Aldehyde dehydrogenase (aldB-I), Pseudomonas putida

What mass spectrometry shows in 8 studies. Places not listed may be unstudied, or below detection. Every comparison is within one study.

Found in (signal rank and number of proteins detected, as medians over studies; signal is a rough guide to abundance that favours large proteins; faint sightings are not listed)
cultured cells: rank 82 of 2100 (8 studies, middle half 38 to 120)

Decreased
p-coumarate added to D-alanine and L-malate vs D-alanine and L-malate alone, in engineered Pseudomonas putida KT2440 strain grown in M9 minimal medium: 1.5x (n=3)
isoprenol vs no isoprenol, in Pseudomonas putida KT2440 strain HGL0496 cultured in M9 glucose medium: 2x (n=3)
isoprenol vs no isoprenol, in Pseudomonas putida KT2440 strain HGL0500 cultured in M9 glucose medium: 2.4x (n=3)
isoprenol vs no isoprenol, in Pseudomonas putida KT2440 strain HGL0638 cultured in M9 glucose medium: 2.6x (n=3)
isoprenol vs no isoprenol, in Pseudomonas putida KT2440 strain HGL0640 cultured in M9 glucose medium: 1.5x (n=3)
CRISPRi PP_0368+PP_0437 vs control strain, in Pseudomonas putida KT2440 CRISPRi strains engineered for isoprenol production: 1.6x (n=3)
CRISPRi PP_0368+PP_0751+PP_4189 vs control strain, in Pseudomonas putida KT2440 CRISPRi strains engineered for isoprenol production: 1.6x (n=3)
CRISPRi PP_0751+PP_4191 vs control strain, in Pseudomonas putida KT2440 CRISPRi strains engineered for isoprenol production: 1.6x (n=3)
CRISPRi PP_0751+PP_4192 vs control strain, in Pseudomonas putida KT2440 CRISPRi strains engineered for isoprenol production: 1.5x (n=3)